== Chaetomium thermophilum CTHT_0008530, Citrate synthase ==

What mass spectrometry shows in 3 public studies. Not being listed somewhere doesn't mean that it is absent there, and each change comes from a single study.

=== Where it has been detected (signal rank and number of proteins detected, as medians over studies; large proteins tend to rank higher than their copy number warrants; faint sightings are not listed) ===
• cultured cells [rank 45 of 5000 (1 study)]
• mycelium [rank 140 of 3700 (1 study)]

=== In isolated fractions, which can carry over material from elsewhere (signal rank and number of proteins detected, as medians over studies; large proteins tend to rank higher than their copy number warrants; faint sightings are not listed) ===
• cultured cells, high-molecular-weight SEC fractions [rank 840 of 3000 (1 study)]